Title: SM 18:1;O2/18:2

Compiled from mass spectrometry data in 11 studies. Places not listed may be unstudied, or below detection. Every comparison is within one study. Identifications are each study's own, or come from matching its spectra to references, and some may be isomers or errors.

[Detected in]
* blood plasma (Mus musculus)	2 studies
* blood plasma (Homo sapiens)	1 study
* esophagus (Homo sapiens)	1 study
* feces (Homo sapiens)	1 study
* T3M4 cells (Homo sapiens)	1 study
* blood serum (Mus musculus)	1 study
* liver (Mus musculus)	1 study
* liver tumor (Mus musculus)	1 study
* spleen (Myotis lucifugus)	1 study
* spleen (Myotis lucifugus with Pseudogymnoascus destructans)	1 study
* white adipose tissue (Myotis lucifugus)	1 study

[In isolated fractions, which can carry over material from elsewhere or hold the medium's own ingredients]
* SH-SY5Y cells, endolysosomes (Homo sapiens)	1 study

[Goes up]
* plasma of C57BL/6J mice from Jackson Laboratory; high-fat diet with placebo vs chow diet: 2.8× (n=3)
* plasma of 129S1/SvImJ mice from Jackson Laboratory; high-fat diet with placebo vs chow diet: 2.7× (n=4)
* plasma of 129S6/SvEvTac mice from Taconic Farms; high-fat diet with placebo vs chow diet: 3.5× (n=4)
* blood plasma of male C57BL/6 mice; high-fat diet for 10 weeks vs chow diet, both in adult mice: 2.6× (n=10)

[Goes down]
* serum of adult male C57BL/6 mice; deoxycholic acid in drinking water vs plain water, both on chow diet: 1.6× (n=11)